== Equus caballus LAMA4 Laminin subunit alpha 4 ==

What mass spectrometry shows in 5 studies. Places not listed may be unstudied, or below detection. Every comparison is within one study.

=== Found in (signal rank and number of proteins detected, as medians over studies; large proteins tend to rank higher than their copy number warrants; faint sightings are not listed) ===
* deep digital flexor tendon — rank 380 of 3900 (1 study)
* superficial digital flexor tendon — rank 460 of 4600 (1 study)
* right atrium — rank 510 of 3900 (2 studies, 280 to 750)
* left ventricle — rank 510 of 3600 (2 studies, 290 to 720)
* left atrium — rank 490 of 3100 (3 studies, 320 to 780)
* common digital extensor tendon — rank 550 of 3800 (1 study)
* articular cartilage — rank 490 of 3000 (1 study)
* right ventricle — rank 770 of 4600 (1 study)